Glycine max Cysteine proteinase (GLYMA_17G254900)

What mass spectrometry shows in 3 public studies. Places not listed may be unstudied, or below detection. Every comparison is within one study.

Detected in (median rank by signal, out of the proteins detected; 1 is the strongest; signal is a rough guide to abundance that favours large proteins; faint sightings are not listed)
  leaf [#1100 of 7200 (1 study)]
  root [#1500 of 5500 (1 study)]
  radicle [#1600 of 3100 (1 study)]

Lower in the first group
  flooding (2 days) vs non-flooded, in wild type [roots including hypocotyl of 4-day-old soybean seedlings, cultivar Enrei]: 15x (n=3)
  flooding (2 days) vs non-flooded, in mutant line [roots including hypocotyl of 4-day-old soybean seedlings, flooding-tolerant mutant line]: 5.5x (n=3)